Oryctolagus cuniculus TUBA1B, Tubulin alpha chain [G1U466]

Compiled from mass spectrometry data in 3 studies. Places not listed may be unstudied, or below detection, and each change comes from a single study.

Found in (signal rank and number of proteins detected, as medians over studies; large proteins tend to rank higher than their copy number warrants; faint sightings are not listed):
- seminal plasma; no. 160 of 460 (1 study)
- heart left ventricle; no. 1600 of 4300 (1 study)

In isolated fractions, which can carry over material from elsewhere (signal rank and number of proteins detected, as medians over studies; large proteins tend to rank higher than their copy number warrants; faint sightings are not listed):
- brain, extracellular vesicles; no. 14 of 1600 (1 study)